Pseudomonas aeruginosa spoOJ – Probable chromosome-partitioning protein ParB [Q9HT12]

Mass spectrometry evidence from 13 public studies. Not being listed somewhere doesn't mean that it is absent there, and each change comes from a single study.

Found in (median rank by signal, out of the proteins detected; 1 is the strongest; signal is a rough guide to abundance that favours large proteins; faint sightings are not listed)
- cultured cells (Pseudomonas aeruginosa with Pseudomonas phage WCHPA-P1)  no. 370 of 3400 (1 study)
- cultured cells  no. 530 of 2800 (10 studies, middle half 460 to 890)
- cultured cells (Pseudomonas aeruginosa with Pseudomonas phage phiKZ)  no. 600 of 3000 (2 studies, 460 to 740)
- intracellular in epithelial cells (Pseudomonas aeruginosa with Homo sapiens)  no. 760 of 4200 (1 study)

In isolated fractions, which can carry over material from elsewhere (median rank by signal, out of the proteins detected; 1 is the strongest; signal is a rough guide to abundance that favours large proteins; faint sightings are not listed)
- cultured cells, extracellular vesicles  no. 190 of 1800 (1 study)